## MRPL2 (Note:Similar to MRPL2 Large ribosomal subunit protein bL27m (Yarrowia lipolytica (strain CLIB 122 / E 150))) in Yarrowia lipolytica

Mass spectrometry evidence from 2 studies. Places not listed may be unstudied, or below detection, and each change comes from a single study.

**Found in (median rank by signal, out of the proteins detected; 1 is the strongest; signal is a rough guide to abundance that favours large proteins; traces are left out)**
* cultured cells — #800 of 4300 (2 studies, 790 to 810)

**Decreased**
* 29 h vs 8 h — Yarrowia lipolytica W29 cells in a time-course culture — 1.3× (n=2)
* 50 h vs 8 h — Yarrowia lipolytica W29 cells in a time-course culture — 1.6× (n=3)